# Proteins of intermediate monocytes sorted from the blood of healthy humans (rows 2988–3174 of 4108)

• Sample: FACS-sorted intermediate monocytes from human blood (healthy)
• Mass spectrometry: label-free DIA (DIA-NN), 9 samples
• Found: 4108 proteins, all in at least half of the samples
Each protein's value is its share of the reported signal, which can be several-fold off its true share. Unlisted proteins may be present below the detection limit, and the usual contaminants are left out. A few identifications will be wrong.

2988. IFIT5, Interferon-induced protein with tetratricopeptide repeats 5 [Q13325]; 14 ppm, seen in 8 of 9
2989. UCHL5, Ubiquitin carboxyl-terminal hydrolase isozyme L5 [Q9Y5K5]; 14 ppm, seen in 6 of 9
2990. TBC1D1, TBC1 domain family member 1 [Q86TI0]; 14 ppm, seen in 7 of 9
2991. SLC25A12, Electrogenic aspartate/glutamate antiporter SLC25A12, mitochondrial [O75746]; 14 ppm
2992. REEP4, Receptor expression-enhancing protein 4 [Q9H6H4]; 14 ppm, seen in 8 of 9
2993. VIPAS39, Spermatogenesis-defective protein 39 homolog [Q9H9C1]; 14 ppm, seen in 7 of 9
2994. GPKOW, G-patch domain and KOW motifs-containing protein [Q92917]; 14 ppm, seen in 8 of 9
2995. SLC67A1, Solute carrier family 67 member A1 [Q96BI1]; 14 ppm, seen in 7 of 9
2996. APOL2, Apolipoprotein L2 [Q9BQE5]; 14 ppm
2997. IFIT2, Interferon-induced protein with tetratricopeptide repeats 2 [P09913]; 14 ppm, seen in 7 of 9
2998. SAP130, Histone deacetylase complex subunit SAP130 [Q9H0E3]; 14 ppm, seen in 8 of 9
2999. MAPKAPK2, MAP kinase-activated protein kinase 2 [P49137]; 14 ppm, seen in 8 of 9
3000. SPATA13, Spermatogenesis-associated protein 13 [Q96N96]; 14 ppm, seen in 8 of 9
3001. VTA1, Vacuolar protein sorting-associated protein VTA1 homolog [Q9NP79]; 14 ppm, seen in 6 of 9
3002. ARHGAP26, Rho GTPase-activating protein 26 [Q9UNA1]; 14 ppm
3003. ARHGAP18, Rho GTPase-activating protein 18 [Q8N392]; 14 ppm
3004. EIPR1, EARP and GARP complex-interacting protein 1 [Q53HC9]; 14 ppm, seen in 8 of 9
3005. SP1, Transcription factor Sp1 [P08047]; 14 ppm, seen in 7 of 9
3006. NRBP1, Nuclear receptor-binding protein [Q9UHY1]; 14 ppm, seen in 8 of 9
3007. PLA2G4A, Cytosolic phospholipase A2 [P47712]; 14 ppm, seen in 8 of 9
3008. CLEC12A, C-type lectin domain family 12 member A [Q5QGZ9]; 14 ppm
3009. SPG21, Maspardin [Q9NZD8]; 14 ppm, seen in 8 of 9
3010. GCH1, GTP cyclohydrolase 1 [P30793]; 14 ppm
3011. HDAC6, Protein deacetylase HDAC6 [Q9UBN7]; 14 ppm, seen in 8 of 9
3012. NUDT18, 8-oxo-dGDP phosphatase NUDT18 [Q6ZVK8]; 14 ppm, seen in 6 of 9
3013. POLR2E, DNA-directed RNA polymerases I, II, and III subunit RPABC1 [P19388]; 14 ppm, seen in 7 of 9
3014. ATP11B, Phospholipid-transporting ATPase IF [Q9Y2G3]; 14 ppm, seen in 8 of 9
3015. PCID2, PCI domain-containing protein 2 [Q5JVF3]; 14 ppm
3016. QKI, KH domain-containing RNA-binding protein QKI [Q96PU8]; 14 ppm, seen in 6 of 9
3017. CXXC1, CXXC-type zinc finger protein 1 [Q9P0U4]; 14 ppm, seen in 8 of 9
3018. GOLT1B, Vesicle transport protein GOT1B [Q9Y3E0]; 14 ppm, seen in 8 of 9
3019. STEAP4, Metalloreductase STEAP4 [Q687X5]; 14 ppm, seen in 7 of 9
3020. PTRH2, Peptidyl-tRNA hydrolase 2, mitochondrial [Q9Y3E5]; 14 ppm, seen in 8 of 9
3021. VPS25, Vacuolar protein-sorting-associated protein 25 [Q9BRG1]; 14 ppm, seen in 6 of 9
3022. SPPL2A, Signal peptide peptidase-like 2A [Q8TCT8]; 14 ppm, seen in 8 of 9
3023. BST2, Bone marrow stromal antigen 2 [Q10589]; 14 ppm, seen in 8 of 9
3024. EIF4G3, Eukaryotic translation initiation factor 4 gamma 3 [O43432]; 14 ppm, seen in 6 of 9
3025. LSG1, Large subunit GTPase 1 homolog [Q9H089]; 14 ppm, seen in 8 of 9
3026. RNASEL, 2-5A-dependent ribonuclease [Q05823]; 14 ppm
3027. GHDC, GH3 domain-containing protein [Q8N2G8]; 14 ppm
3028. STAG1, Cohesin subunit SA-1 [Q8WVM7]; 14 ppm, seen in 8 of 9
3029. COPE, Coatomer subunit epsilon [O14579]; 14 ppm, seen in 6 of 9
3030. CNOT7, CCR4-NOT transcription complex subunit 7 [Q9UIV1]; 14 ppm, seen in 8 of 9
3031. MRPS21, Small ribosomal subunit protein bS21m [P82921]; 14 ppm, seen in 8 of 9
3032. ALDH1B1, Aldehyde dehydrogenase X, mitochondrial [P30837]; 14 ppm
3033. TFG, Protein TFG [Q92734]; 14 ppm, seen in 6 of 9
3034. TRIM4, E3 ubiquitin-protein ligase TRIM4 [Q9C037]; 14 ppm, seen in 7 of 9
3035. UBL5, Ubiquitin-like protein 5 [Q9BZL1]; 14 ppm, seen in 6 of 9
3036. PMVK, Phosphomevalonate kinase [Q15126]; 14 ppm
3037. TBC1D10A, TBC1 domain family member 10A [Q9BXI6]; 14 ppm, seen in 8 of 9
3038. ACSL5, Long-chain-fatty-acid--CoA ligase 5 [Q9ULC5]; 14 ppm, seen in 8 of 9
3039. IRF5, Interferon regulatory factor 5 [Q13568]; 14 ppm, seen in 8 of 9
3040. UBA5, Ubiquitin-like modifier-activating enzyme 5 [Q9GZZ9]; 14 ppm, seen in 8 of 9
3041. JAGN1, Protein jagunal homolog 1 [Q8N5M9]; 14 ppm, seen in 8 of 9
3042. CYLD, Ubiquitin carboxyl-terminal hydrolase CYLD [Q9NQC7]; 14 ppm, seen in 6 of 9
3043. BCAP29, B-cell receptor-associated protein 29 [Q9UHQ4]; 14 ppm, seen in 8 of 9
3044. MRPL9, Large ribosomal subunit protein bL9m [Q9BYD2]; 14 ppm, seen in 8 of 9
3045. PRPSAP1, Phosphoribosyl pyrophosphate synthase-associated protein 1 [Q14558]; 14 ppm, seen in 8 of 9
3046. ENSA, Alpha-endosulfine [O43768]; 14 ppm, seen in 5 of 9
3047. PROS1, Vitamin K-dependent protein S [P07225]; 14 ppm
3048. CCDC43, Coiled-coil domain-containing protein 43 [Q96MW1]; 14 ppm
3049. TREML1, Trem-like transcript 1 protein [Q86YW5]; 14 ppm, seen in 7 of 9
3050. MED23, Mediator of RNA polymerase II transcription subunit 23 [Q9ULK4]; 14 ppm, seen in 7 of 9
3051. CUL4B, Cullin-4B [Q13620]; 14 ppm, seen in 8 of 9
3052. SCAF1, Splicing factor, arginine/serine-rich 19 [Q9H7N4]; 14 ppm
3053. GTF3C2, General transcription factor 3C polypeptide 2 [Q8WUA4]; 14 ppm, seen in 8 of 9
3054. VNN2, Pantetheine hydrolase VNN2 [O95498]; 14 ppm, seen in 8 of 9
3055. CR1, Complement receptor type 1 [P17927]; 14 ppm, seen in 7 of 9
3056. ARFGAP1, ADP-ribosylation factor GTPase-activating protein 1 [Q8N6T3]; 14 ppm, seen in 8 of 9
3057. SYMPK, Symplekin [Q92797]; 14 ppm, seen in 8 of 9
3058. NOP14, Nucleolar protein 14 [P78316]; 14 ppm, seen in 8 of 9
3059. EMC4, ER membrane protein complex subunit 4 [Q5J8M3]; 13 ppm, seen in 8 of 9
3060. STAMBP, STAM-binding protein [O95630]; 13 ppm, seen in 7 of 9
3061. ABHD12, Lysophosphatidylserine lipase ABHD12 [Q8N2K0]; 13 ppm
3062. NEDD1, Protein NEDD1 [Q8NHV4]; 13 ppm, seen in 5 of 9
3063. ELOVL5, Very long chain fatty acid elongase 5 [Q9NYP7]; 13 ppm, seen in 8 of 9
3064. TMEM160, Transmembrane protein 160 [Q9NX00]; 13 ppm, seen in 6 of 9
3065. SDF2, Stromal cell-derived factor 2 [Q99470]; 13 ppm, seen in 5 of 9
3066. PLA2G4B, Cytosolic phospholipase A2 beta [P0C869]; 13 ppm, seen in 5 of 9
3067. PCCA, Propionyl-CoA carboxylase alpha chain, mitochondrial [P05165]; 13 ppm, seen in 7 of 9
3068. PEF1, Peflin [Q9UBV8]; 13 ppm, seen in 5 of 9
3069. TRRAP, Transformation/transcription domain-associated protein [Q9Y4A5]; 13 ppm, seen in 8 of 9
3070. P2RX1, P2X purinoceptor 1 [P51575]; 13 ppm, seen in 8 of 9
3071. BNIP2, BCL2/adenovirus E1B 19 kDa protein-interacting protein 2 [Q12982]; 13 ppm, seen in 7 of 9
3072. VCAN, Versican core protein [P13611]; 13 ppm, seen in 5 of 9
3073. KDM3B, Lysine-specific demethylase 3B [Q7LBC6]; 13 ppm, seen in 8 of 9
3074. CERS6/CERS5, Ceramide synthase 6 [Q6ZMG9]; 13 ppm, seen in 5 of 9
3075. THOP1, Thimet oligopeptidase [P52888]; 13 ppm, seen in 8 of 9
3076. MRPL45, Large ribosomal subunit protein mL45 [Q9BRJ2]; 13 ppm, seen in 8 of 9
3077. CYP2S1, Cytochrome P450 2S1 [Q96SQ9]; 13 ppm, seen in 6 of 9
3078. VKORC1L1, Vitamin K epoxide reductase complex subunit 1-like protein 1 [Q8N0U8]; 13 ppm, seen in 8 of 9
3079. ITPK1, Inositol-tetrakisphosphate 1-kinase [Q13572]; 13 ppm, seen in 8 of 9
3080. TRPV2, Transient receptor potential cation channel subfamily V member 2 [Q9Y5S1]; 13 ppm, seen in 6 of 9
3081. GP1BA, Platelet glycoprotein Ib alpha chain [P07359]; 13 ppm, seen in 7 of 9
3082. TMEM165, Putative divalent cation/proton antiporter TMEM165 [Q9HC07]; 13 ppm, seen in 6 of 9
3083. CCT6B, T-complex protein 1 subunit zeta-2 [Q92526]; 13 ppm
3084. PTGS1, Prostaglandin G/H synthase 1 [P23219]; 13 ppm, seen in 8 of 9
3085. LRRC8C, Volume-regulated anion channel subunit LRRC8C [Q8TDW0]; 13 ppm, seen in 7 of 9
3086. EHD3, EH domain-containing protein 3 [Q9NZN3]; 13 ppm, seen in 6 of 9
3087. WWP2, NEDD4-like E3 ubiquitin-protein ligase WWP2 [O00308]; 13 ppm, seen in 6 of 9
3088. EPB41L2, Band 4.1-like protein 2 [O43491]; 13 ppm, seen in 8 of 9
3089. SNX9, Sorting nexin-9 [Q9Y5X1]; 13 ppm, seen in 8 of 9
3090. WIPI2, WD repeat domain phosphoinositide-interacting protein 2 [Q9Y4P8]; 13 ppm, seen in 7 of 9
3091. NFS1, Cysteine desulfurase [Q9Y697]; 13 ppm, seen in 6 of 9
3092. NLRX1, NLR family member X1 [Q86UT6]; 13 ppm, seen in 8 of 9
3093. PPP6R3, Serine/threonine-protein phosphatase 6 regulatory subunit 3 [Q5H9R7]; 13 ppm
3094. TERF2IP, Telomeric repeat-binding factor 2-interacting protein 1 [Q9NYB0]; 13 ppm, seen in 7 of 9
3095. VPS51, Vacuolar protein sorting-associated protein 51 homolog [Q9UID3]; 13 ppm
3096. AHCYL2, Adenosylhomocysteinase 3 [Q96HN2]; 13 ppm
3097. H6PD, GDH/6PGL endoplasmic bifunctional protein [O95479]; 13 ppm, seen in 8 of 9
3098. VTI1A, Vesicle transport through interaction with t-SNAREs homolog 1A [Q96AJ9]; 13 ppm, seen in 7 of 9
3099. CWC22, Pre-mRNA-splicing factor CWC22 homolog [Q9HCG8]; 13 ppm, seen in 8 of 9
3100. SURF1, Surfeit locus protein 1 [Q15526]; 13 ppm, seen in 8 of 9
3101. CPA4, Carboxypeptidase A4 [Q9UI42]; 13 ppm, seen in 6 of 9
3102. SYVN1, E3 ubiquitin-protein ligase synoviolin [Q86TM6]; 13 ppm, seen in 8 of 9
3103. TAB1, TGF-beta-activated kinase 1 and MAP3K7-binding protein 1 [Q15750]; 13 ppm, seen in 6 of 9
3104. COPS7A, COP9 signalosome complex subunit 7a [Q9UBW8]; 13 ppm, seen in 7 of 9
3105. RAB6B, Ras-related protein Rab-6B [Q9NRW1]; 13 ppm, seen in 5 of 9
3106. RFT1, Man(5)GlcNAc(2)-PP-dolichol translocation protein RFT1 [Q96AA3]; 13 ppm, seen in 8 of 9
3107. ELP3, Elongator complex protein 3 [Q9H9T3]; 13 ppm, seen in 8 of 9
3108. UPF3B, Regulator of nonsense transcripts 3B [Q9BZI7]; 13 ppm, seen in 7 of 9
3109. POLD3, DNA polymerase delta subunit 3 [Q15054]; 13 ppm, seen in 8 of 9
3110. UBA3, NEDD8-activating enzyme E1 catalytic subunit [Q8TBC4]; 13 ppm, seen in 8 of 9
3111. NOP9, Nucleolar protein 9 [Q86U38]; 13 ppm
3112. NID1, Nidogen-1 [P14543]; 13 ppm, seen in 6 of 9
3113. TNS3, Tensin-3 [Q68CZ2]; 13 ppm, seen in 7 of 9
3114. IGLV2-8, Immunoglobulin lambda variable 2-8 [P01709]; 13 ppm, seen in 8 of 9
3115. POLD1, DNA polymerase delta catalytic subunit [P28340]; 13 ppm, seen in 8 of 9
3116. DGAT1, Diacylglycerol O-acyltransferase 1 [O75907]; 13 ppm, seen in 8 of 9
3117. SMCR8, Guanine nucleotide exchange protein SMCR8 [Q8TEV9]; 13 ppm, seen in 8 of 9
3118. MRPL35, Large ribosomal subunit protein bL35m [Q9NZE8]; 13 ppm, seen in 7 of 9
3119. PCCB, Propionyl-CoA carboxylase beta chain, mitochondrial [P05166]; 13 ppm, seen in 8 of 9
3120. SDAD1, Protein SDA1 homolog [Q9NVU7]; 13 ppm, seen in 8 of 9
3121. AKT1, RAC-alpha serine/threonine-protein kinase [P31749]; 13 ppm, seen in 8 of 9
3122. RIPK1, Receptor-interacting serine/threonine-protein kinase 1 [Q13546]; 13 ppm, seen in 7 of 9
3123. TRAF3IP3, TRAF3-interacting JNK-activating modulator [Q9Y228]; 13 ppm, seen in 8 of 9
3124. NXT2, NTF2-related export protein 2 [Q9NPJ8]; 13 ppm, seen in 7 of 9
3125. ACSF3, Malonate--CoA ligase ACSF3, mitochondrial [Q4G176]; 13 ppm, seen in 7 of 9
3126. CSTF2, Cleavage stimulation factor subunit 2 [P33240]; 13 ppm, seen in 5 of 9
3127. NHSL2, NHS-like protein 2 [Q5HYW2]; 13 ppm, seen in 8 of 9
3128. HTRA2, Serine protease HTRA2, mitochondrial [O43464]; 13 ppm, seen in 8 of 9
3129. RDH14, Retinol dehydrogenase 14 [Q9HBH5]; 13 ppm, seen in 8 of 9
3130. GALM, Galactose mutarotase [Q96C23]; 13 ppm, seen in 8 of 9
3131. RCN3, Reticulocalbin-3 [Q96D15]; 13 ppm, seen in 8 of 9
3132. EMC7, Endoplasmic reticulum membrane protein complex subunit 7 [Q9NPA0]; 13 ppm, seen in 8 of 9
3133. RB1, Retinoblastoma-associated protein [P06400]; 13 ppm, seen in 6 of 9
3134. RIPOR1, Rho family-interacting cell polarization regulator 1 [Q6ZS17]; 13 ppm, seen in 8 of 9
3135. NCOR1, Nuclear receptor corepressor 1 [O75376]; 13 ppm, seen in 8 of 9
3136. MRGBP, MRG/MORF4L-binding protein [Q9NV56]; 13 ppm, seen in 7 of 9
3137. SBNO1, Protein strawberry notch homolog 1 [A3KN83]; 13 ppm, seen in 8 of 9
3138. PPP2R5D, Serine/threonine-protein phosphatase 2A 56 kDa regulatory subunit delta isoform [Q14738]; 13 ppm, seen in 8 of 9
3139. PHF3, PHD finger protein 3 [Q92576]; 13 ppm, seen in 8 of 9
3140. INPP1, Inositol polyphosphate 1-phosphatase [P49441]; 13 ppm, seen in 8 of 9
3141. DNAJC21, DnaJ homolog subfamily C member 21 [Q5F1R6]; 13 ppm, seen in 8 of 9
3142. ATP2C1, Calcium-transporting ATPase type 2C member 1 [P98194]; 13 ppm, seen in 6 of 9
3143. BMS1, Ribosome biogenesis protein BMS1 homolog [Q14692]; 13 ppm, seen in 8 of 9
3144. LEO1, RNA polymerase-associated protein LEO1 [Q8WVC0]; 13 ppm, seen in 8 of 9
3145. SIRT2, NAD-dependent protein deacetylase sirtuin-2 [Q8IXJ6]; 12 ppm, seen in 8 of 9
3146. ACADSB, Short/branched chain specific acyl-CoA dehydrogenase, mitochondrial [P45954]; 12 ppm, seen in 7 of 9
3147. GNLY, Granulysin [P22749]; 12 ppm, seen in 5 of 9
3148. GPR89A/GPR89B, Golgi pH regulator A [B7ZAQ6]; 12 ppm, seen in 6 of 9
3149. FCGRT, IgG receptor FcRn large subunit p51 [P55899]; 12 ppm, seen in 8 of 9
3150. IRF3, Interferon regulatory factor 3 [Q14653]; 12 ppm, seen in 8 of 9
3151. AK3, GTP:AMP phosphotransferase AK3, mitochondrial [Q9UIJ7]; 12 ppm, seen in 5 of 9
3152. ABCB7, Iron-sulfur clusters transporter ABCB7, mitochondrial [O75027]; 12 ppm, seen in 7 of 9
3153. SNUPN, Snurportin-1 [O95149]; 12 ppm, seen in 6 of 9
3154. PSD4, PH and SEC7 domain-containing protein 4 [Q8NDX1]; 12 ppm, seen in 8 of 9
3155. MRPL37, Large ribosomal subunit protein mL37 [Q9BZE1]; 12 ppm, seen in 8 of 9
3156. TMEM214, Transmembrane protein 214 [Q6NUQ4]; 12 ppm, seen in 8 of 9
3157. ECI1, Enoyl-CoA delta isomerase 1, mitochondrial [P42126]; 12 ppm, seen in 7 of 9
3158. DERL2, Derlin-2 [Q9GZP9]; 12 ppm, seen in 7 of 9
3159. APOM, Apolipoprotein M [O95445]; 12 ppm
3160. AGL, Glycogen debranching enzyme [P35573]; 12 ppm, seen in 8 of 9
3161. IGF2BP2, Insulin-like growth factor 2 mRNA-binding protein 2 [Q9Y6M1]; 12 ppm, seen in 8 of 9
3162. IGHM, Immunoglobulin heavy constant mu [P01871]; 12 ppm, seen in 8 of 9
3163. SDHC, Succinate dehydrogenase cytochrome b560 subunit, mitochondrial [Q99643]; 12 ppm, seen in 7 of 9
3164. PTCD3, Small ribosomal subunit protein mS39 [Q96EY7]; 12 ppm, seen in 8 of 9
3165. ASPSCR1, Tether containing UBX domain for GLUT4 [Q9BZE9]; 12 ppm, seen in 8 of 9
3166. CHMP7, Charged multivesicular body protein 7 [Q8WUX9]; 12 ppm, seen in 8 of 9
3167. RNF13, E3 ubiquitin-protein ligase RNF13 [O43567]; 12 ppm, seen in 8 of 9
3168. CCDC86, Coiled-coil domain-containing protein 86 [Q9H6F5]; 12 ppm, seen in 8 of 9
3169. LPXN, Leupaxin [O60711]; 12 ppm, seen in 7 of 9
3170. ACOT1, Acyl-coenzyme A thioesterase 1 [Q86TX2]; 12 ppm, seen in 8 of 9
3171. MAN2C1, Alpha-mannosidase 2C1 [Q9NTJ4]; 12 ppm, seen in 7 of 9
3172. YTHDC2, 3'-5' RNA helicase YTHDC2 [Q9H6S0]; 12 ppm, seen in 7 of 9
3173. SNX29, Sorting nexin-29 [Q8TEQ0]; 12 ppm, seen in 8 of 9
3174. RFTN1, Raftlin [Q14699]; 12 ppm, seen in 8 of 9